# RPP2E (Large ribosomal subunit protein P2v), Arabidopsis thaliana

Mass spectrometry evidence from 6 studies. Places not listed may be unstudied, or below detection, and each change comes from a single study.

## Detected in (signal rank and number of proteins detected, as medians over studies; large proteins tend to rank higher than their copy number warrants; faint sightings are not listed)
- mature pollen [#140 of 3700 (1 study)]
- cell suspension culture [#580 of 4800 (1 study)]
- embryo [#530 of 1900 (1 study)]

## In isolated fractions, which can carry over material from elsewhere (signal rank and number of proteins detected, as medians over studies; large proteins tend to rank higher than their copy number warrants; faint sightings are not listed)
- pollen, mitochondria [#2 of 880 (1 study)]
- cell suspension culture, soluble fraction [#260 of 6000 (1 study)]

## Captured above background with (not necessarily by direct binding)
- SPL-GFP anti-GFP pull-down vs input [anti-GFP pull-downs from nuclear extracts of induced inflorescences of Arabidopsis thaliana pSPL:SPL-GFP pAP1:AP1-GR ap1 cal plants at 9 days after induction vs nuclear extracts of induced inflorescences of Arabidopsis thaliana pSPL:SPL-GFP pAP1:AP1-GR ap1 cal plants at 9 days after induction]: 6.8x (n=4)